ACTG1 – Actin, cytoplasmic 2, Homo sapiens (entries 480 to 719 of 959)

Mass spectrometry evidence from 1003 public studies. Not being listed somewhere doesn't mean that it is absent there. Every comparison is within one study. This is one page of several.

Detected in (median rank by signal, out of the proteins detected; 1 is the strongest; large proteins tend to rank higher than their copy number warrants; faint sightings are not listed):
- CD34+ bone marrow cells  #340 of 4100 (1 study)
- PC-3 and PC-3M cells  #280 of 2600 (1 study)
- SeAx cells  #330 of 3500 (1 study)
- tumor interstitial fluid  #270 of 2200 (1 study)
- spleen  #420 of 3200 (1 study)
- regulatory T cells  #420 of 3100 (1 study)
- fibroblasts  #520 of 4700 (4 studies, 2 to 2300)
- jejunum  #99 of 160 (1 study)
- JJN-3 cells  #720 of 8400 (1 study)
- iPSC-derived midbrain dopaminergic neurons  #660 of 6800 (2 studies, 6 to 1300)
- lens  #240 of 880 (2 studies, 12 to 460)
- leukocytes  #250 of 880 (1 study)
- H9 embryonic stem cells  #580 of 4600 (1 study)
- bronchial epithelial cells  #580 of 4600 (2 studies, 1 to 1200)
- OVSAHO cells  #620 of 5000 (1 study)
- CaOV3 cells  #630 of 5000 (1 study)
- SW1990 cells  #760 of 7000 (1 study)
- dental pulp stem cells  #640 of 4400 (1 study)
- blood plasma  #220 of 510 (6 studies, 83 to 440)
- Patu-T cells  #530 of 2800 (1 study)
- SUIT-2.028 cells  #420 of 1700 (1 study)
- pancreatic tumor  #930 of 8200 (2 studies, 1 to 1900)
- glomerulus  #430 of 1700 (2 studies, 8 to 860)
- IGROV1 cells  #790 of 5200 (1 study)
- mammary gland  #340 of 950 (1 study)
- A2780 cells  #900 of 6300 (2 studies, 66 to 1700)
- NIH:OVCAR-3 cells  #820 of 4900 (1 study)
- skin mast cells  #650 of 2900 (1 study)
- WM-266-4 cells  #600 of 2500 (1 study)
- stool microbiome (microbial community with Homo sapiens)  #330 of 720 (1 study)
- K029A cells  #1000 of 6600 (1 study)
- Ishikawa cells  #910 of 5400 (2 studies, 2 to 1800)
- SaOS-2 cells  #940 of 5400 (2 studies, 500 to 1400)
- sonicate fluid  #680 of 2700 (1 study)
- thrombus  #470 of 1200 (1 study)
- cancer-associated fibroblasts  #1100 of 6700 (2 studies, 3 to 2200)
- H4 cells  #1000 of 5100 (1 study)
- colorectal adenoma  #1000 of 5200 (2 studies, 3 to 2000)
- AsPC-1 cells  #1200 of 6700 (1 study)
- platelets  #770 of 2800 (2 studies, 760 to 780)
- epithelium overlying fibroblastic foci  #750 of 2500 (1 study)
- GAMG cells  #1300 of 7400 (1 study)
- fibroblastic foci  #860 of 2700 (1 study)
- heart  #1100 of 4200 (3 studies, 33 to 2000)
- embryoid bodies  #1200 of 4700 (1 study)
- NCI-H929 cells  #1600 of 8500 (1 study)
- B-ALL cells  #750 of 1800 (1 study)
- small intestine epithelium  #520 of 890 (1 study)
- alveoli  #680 of 1400 (1 study)
- AGS cells  #1400 of 5300 (3 studies, 43 to 1900)
- skeletal muscle  #830 of 1800 (6 studies, 76 to 2500)
- Panc 10.05 cells  #1500 of 5500 (1 study)
- ES-2 cells  #1400 of 4800 (1 study)
- cancer cell lines  #1700 of 6900 (2 studies, 3 to 3400)
- U-87 MG cells  #1800 of 7400 (1 study)
- honeycomb cyst airway  #1300 of 3500 (1 study)
- iris  #1100 of 2800 (1 study)
- adipose tissue mast cells  #1200 of 3000 (1 study)
- trophoblast stem cells  #1500 of 4400 (1 study)
- heart left ventricle  #1900 of 6800 (2 studies, 120 to 3700)
- MEL202 R625G-DEG cells  #2100 of 7900 (1 study)
- bone marrow plasma cells  #1800 of 4900 (2 studies, 12 to 3500)
- small airway  #1300 of 2600 (1 study)
- acute myeloid leukemia cells  #1800 of 4300 (1 study)
- hTERT RPE-1 cells  #2100 of 5500 (2 studies, 2 to 4200)
- meibomian gland carcinoma cells  #1900 of 3800 (1 study)
- articular cartilage  #1900 of 3800 (2 studies, 140 to 3600)
- gastric cancer cell lines  #2800 of 7500 (1 study)
- osteoblasts  #2900 of 7100 (1 study)
- monocyte-derived mature dendritic cells  #2400 of 3800 (1 study)
- monocyte-derived mature dendritic cells (Homo sapiens with Human alphaherpesvirus 1)  #2500 of 3900 (1 study)
- mature monocyte-derived dendritic cells  #2500 of 3800 (1 study)
- medulloblastoma  #3400 of 7200 (1 study)
- oral squamous cell carcinoma  #3000 of 4600 (1 study)
- LM2 cells  #4200 of 7100 (1 study)
- bone marrow mesenchymal stem cells  #4200 of 7100 (1 study)
- luminal progenitor cells  #3900 of 5800 (1 study)
- giant cell tumor of bone cells  #4400 of 7000 (1 study)
- osteosarcoma cells  #4600 of 7100 (1 study)
- MD55A3 cells  #5300 of 7700 (1 study)

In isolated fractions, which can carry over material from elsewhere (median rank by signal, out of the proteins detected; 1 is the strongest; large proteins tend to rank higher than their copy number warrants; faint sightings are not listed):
- LAPC-4 cells, extracellular vesicles  #1 of 5600 (1 study)
- NGP cells, plasma membrane  #1 of 5500 (1 study)
- NB-EBC1 cells, plasma membrane  #1 of 5000 (1 study)
- SK-N-BE(2)-C cells, plasma membrane  #1 of 4900 (1 study)
- NBL-S cells, plasma membrane  #1 of 4800 (1 study)
- NLF cells, plasma membrane  #1 of 4300 (1 study)
- BEAS-2B cells, cytoplasm  #1 of 3800 (1 study)
- 16HBE14o- cells, microvesicles  #1 of 3800 (1 study)
- BEAS-2B cells, nucleus  #1 of 3600 (1 study)
- HEK293F cells, microsomes  #1 of 3500 (1 study)
- NCCIT cells, membranes  #1 of 3400 (1 study)
- SHEP21N cells, membranes  #1 of 3200 (1 study)
- KE-37 cells, centrosomes  #1 of 3000 (1 study)
- umbilical vein endothelial cells, mitochondria  #1 of 2900 (1 study)
- MOLM-14 cells, extracellular vesicles  #1 of 2800 (1 study)
- KG-1a cells, SMA-resistant membranes  #1 of 2700 (1 study)
- ARPE-19 cells, early endosomes  #1 of 2600 (1 study)
- umbilical vein endothelial cells, mitochondria (Homo sapiens with Acinetobacter baumannii)  #1 of 2600 (1 study)
- MDS-L cells, nucleus  #1 of 2400 (1 study)
- MEG-01 cells, secretome  #1 of 2300 (1 study)
- apoptotic bodies, extracellular vesicles  #1 of 2200 (1 study)
- U937 cells, culture medium  #1 of 2100 (1 study)
- THP-1 cells, culture medium  #1 of 2000 (1 study)
- ARPE-19 cells, extracellular vesicles  #1 of 1700 (1 study)
- cerebral cortex, microvessels  #2 of 6100 (1 study)
- BJ fibroblasts, protein aggregates  #1 of 1500 (1 study)
- dermal fibroblasts, extracellular matrix  #1 of 1400 (1 study)
- HL-60 cells, nucleus  #1 of 1300 (1 study)
- cerebral organoids, extracellular vesicles  #1 of 1300 (1 study)
- brain microvascular endothelial cells, extracellular vesicles (Homo sapiens with Escherichia coli)  #1 of 1200 (1 study)
- SH-SY5Y cells, plasma membrane  #2 of 4600 (1 study)
- 16HBE14o- cells, microvesicles (Homo sapiens with Mycobacteroides abscessus)  #2 of 4500 (1 study)
- IMR-5 cells, plasma membrane  #2 of 4500 (1 study)
- SK-N-AS cells, plasma membrane  #2 of 4400 (1 study)
- CD4+ T cells, extracellular vesicles  #1 of 1000 (1 study)
- trophectoderm stem cells, cell surface  #1 of 1000 (1 study)
- U2OS cells, SDS-insoluble fraction  #1 of 1000 (1 study)
- PC-3 cells, extracellular vesicles  #1 of 1000 (1 study)
- prostate cancer cells, culture medium  #2 of 3600 (2 studies, 1 to 3)
- HCT116 cells, nucleus  #2 of 3500 (3 studies, 1 to 130)
- regulatory T cells, extracellular vesicles  #1 of 840 (1 study)
- Kelly cells, plasma membrane  #2 of 3400 (1 study)
- pancreatic ductal adenocarcinoma cells, secretome  #2 of 3100 (1 study)
- A3.01 cells, extracellular vesicles  #1 of 770 (1 study)
- fibroblasts, mitochondria-enriched membranes  #2 of 3100 (1 study)
- HEK293F cells, cytosol  #2 of 2900 (1 study)
- natural killer cells, extracellular vesicles  #1 of 700 (1 study)
- EBV B lymphoblastoid cells, cell surface  #2 of 2700 (1 study)
- RS4;11 cells, cell surface  #2 of 2600 (1 study)
- ARPE-19 cells, late endosomes  #2 of 2400 (1 study)
- fibroblasts, mitochondria  #2 of 2300 (1 study)
- NALM-6 cells, SMA-resistant membranes  #1 of 580 (1 study)
- platelets, extracellular vesicles  #1 of 570 (2 studies)
- activated naive B cells, cytoplasm  #1 of 560 (1 study)
- KOPN-8 cells, cell surface  #2 of 2100 (1 study)
- endothelial cells, soluble fraction  #1 of 530 (1 study)
- C91/PL cells, virions (Homo sapiens with Human T-lymphotropic virus 1)  #2 of 2100 (1 study)
- prefrontal cortex, small extracellular vesicles  #1 of 510 (1 study)
- AC16 cells, extracellular vesicles  #2 of 2000 (1 study)
- activated naive B cells, organelles  #1 of 470 (1 study)
- HEK293 cells, cytosol  #3 of 3500 (1 study)
- induced pluripotent stem cells, mitochondria-enriched membranes  #3 of 3300 (1 study)
- pancreatic cells, culture medium  #1 of 370 (1 study)
- U2OS cells, microtubule-enriched residue  #3 of 2800 (1 study)
- activated naive B cells, membranes  #1 of 290 (1 study)
- BV-173 cells, cell surface  #3 of 2500 (1 study)
- neuroblastoma xenograft, plasma membrane  #4 of 4300 (1 study)
- prefrontal cortex, large extracellular vesicles  #2 of 1100 (1 study)
- BEL-1 cells, cell surface  #3 of 2300 (1 study)
- kidney organoids, extracellular matrix  #4 of 3500 (1 study)
- HEK293 cells, mitochondria  #4 of 2900 (3 studies, 3 to 12)
- U2OS cells, nucleus  #3 of 1600 (1 study)
- brain microvascular endothelial cells, extracellular vesicles  #3 of 1500 (3 studies, 1 to 23)
- A549 cells, nucleus  #3 of 1500 (1 study)
- U2OS cells, mitochondria-enriched membranes  #5 of 3900 (1 study)
- glioblastoma cells, culture medium  #4 of 2400 (1 study)
- CD8+ T cells, extracellular vesicles  #2 of 580 (1 study)
- RKO cells, culture medium  #4 of 2200 (1 study)
- HD-MB03 cells, nucleus  #4 of 2200 (1 study)
- myoblasts, membranes  #5 of 3000 (1 study)
- MM.1S cells, cell surface  #5 of 2900 (1 study)
- stomach, ultrafiltrate below 10 kDa  #4 of 1700 (1 study)
- stomach, ultrafiltrate fraction (<10 kDa)  #2 of 410 (1 study)
- MCF10A cells, extracellular vesicles  #4 of 1300 (2 studies, 1 to 6)
- liver, low-speed pellet  #6 of 3600 (1 study)
- amniotic epithelial cells, culture medium  #3 of 890 (1 study)
- induced pluripotent stem cells, culture medium  #4 of 1600 (1 study)
- intestinal organoids, culture medium  #1 of 92 (1 study)
- MRC-5 cells, membranes  #4 of 1800 (2 studies, 4 to 5)
- activated naive B cells, nucleus  #1 of 86 (1 study)
- tumoroids, culture medium  #3 of 760 (1 study)
- N/TERT keratinocytes, culture medium  #3 of 740 (1 study)
- CD8+ T cell blasts, extracellular vesicles  #1 of 71 (1 study)
- HEK293T cells, FUS droplets  #6 of 2400 (1 study)
- HEK293F cells, nucleus  #9 of 5100 (1 study)
- 1411H cells, culture medium  #4 of 990 (1 study)
- HT-1197 cells, amyloid fraction  #5 of 1500 (1 study)
- HL-60 cells, SMA-resistant membranes  #5 of 1400 (1 study)
- HEK293T cells, lysosomes  #7 of 2600 (1 study)
- platelets, secretome  #6 of 1900 (1 study)
- HEK293T cells, extracellular vesicles  #7 of 2300 (4 studies, 2 to 18)
- umbilical vein endothelial cells, culture medium  #2 of 98 (2 studies, 1 to 2)
- THP-1 macrophages, lipid droplets  #6 of 1600 (1 study)
- HEK293F cells, cytoplasm  #12 of 5700 (1 study)
- iPSC-derived astrocytes, culture medium  #9 of 3100 (1 study)
- parietal cortex, extracellular matrix  #4 of 590 (1 study)
- neuroblastoma tumoroids, culture medium  #6 of 1200 (1 study)
- frontal cortex, sarkosyl-insoluble fraction  #8 of 2100 (1 study)
- H69AR cells, membranes  #5 of 830 (1 study)
- U2OS cells, mitochondrial membranes  #11 of 3600 (1 study)
- MDA-MB-231 cells, cell surface  #4 of 450 (1 study)
- virions (Zaire ebolavirus with Homo sapiens)  #11 of 3300 (1 study)
- HUVEC, extracellular vesicles (Homo sapiens with Zika virus)  #5 of 660 (1 study)
- endothelial cell-pericyte junctions, cell-cell junctions  #5 of 630 (1 study)
- Jurkat cells, SMA-resistant membranes  #8 of 1500 (1 study)
- HEK293 cells, Sarkosyl-soluble fraction  #12 of 3300 (1 study)
- mesenchymal progenitors, culture medium  #3 of 190 (1 study)
- rhabdomyosarcoma cells, membranes  #15 of 4500 (1 study)
- H522 cells, culture medium  #8 of 1300 (1 study)
- H1975 cells, culture medium  #8 of 1200 (1 study)
- seminal plasma, extracellular vesicles  #11 of 2200 (1 study)
- MRC-5 cells, extracellular vesicles  #7 of 860 (2 studies, 4 to 10)
- SU-DHL-5 cells, chromatin  #14 of 3400 (1 study)
- HEK293 cells, soluble fraction  #16 of 4300 (1 study)
- fibroblasts, cytosol (Homo sapiens with Murine respirovirus)  #19 of 5900 (1 study)
- melanoma cells, 80S monosomes  #4 of 250 (1 study)
- fibroblasts, cytosol  #20 of 6100 (1 study)
- brain, extracellular matrix  #9 of 1200 (1 study)
- H1650 cells, culture medium  #7 of 730 (1 study)
- AMO-1 cells, cell surface  #14 of 2800 (2 studies, 2 to 26)
- HEK293 cells, chromatin  #18 of 4500 (1 study)
- keratinocytes, culture medium  #11 of 1600 (1 study)
- H2228 cells, culture medium  #10 of 1300 (1 study)
- amniotic mesenchymal stem cells, culture medium  #9 of 970 (1 study)
- T cells, extracellular vesicles  #7 of 560 (1 study)
- liver, S9 fraction  #9 of 850 (1 study)
- coronary artery endothelial cells, nucleus  #11 of 1200 (1 study)
- cardiac progenitor cells, extracellular vesicles  #11 of 1100 (1 study)
- RL95-2 cells, extracellular vesicles  #13 of 1400 (1 study)
- salivary pellicle, 3-min pellicle  #8 of 470 (1 study)
- SUP-B15 cells, cell surface  #18 of 2300 (1 study)
- TOM-1 cells, cell surface  #18 of 2300 (1 study)
- ascites, extracellular vesicles  #15 of 1500 (1 study)
- REH cells, cell surface  #19 of 2300 (1 study)
- RPMI 8226 cells, cell surface  #20 of 2400 (1 study)
- HEK293T cells, virus-like particles  #4 of 93 (1 study)
- HEK293T cells, SDS-insoluble fraction  #7 of 280 (1 study)
- H1703 cells, culture medium  #14 of 1100 (1 study)
- culture medium, virions  #2 of 22 (1 study)
- fibroblasts, nucleus (Homo sapiens with Murine respirovirus)  #35 of 6600 (1 study)
- liver, microsomes  #27 of 3800 (1 study)
- iPSC-derived cortical neurons, insoluble fraction  #25 of 3200 (1 study)
- HEK293T cells, polyG inclusions  #10 of 520 (1 study)
- MDA-MB-231 cells, sheddome supernatant  #20 of 2100 (1 study)
- Jurkat cells, extracellular vesicles  #18 of 1600 (1 study)
- foreskin fibroblasts, nucleus  #31 of 4500 (1 study)
- melanoma cells, 40S ribosomal subunits  #10 of 460 (1 study)
- fibroblasts, nucleus  #39 of 6600 (1 study)
- urine, extracellular vesicles  #24 of 2200 (4 studies, 1 to 54)
- HCT116 cells, membranes  #32 of 3800 (1 study)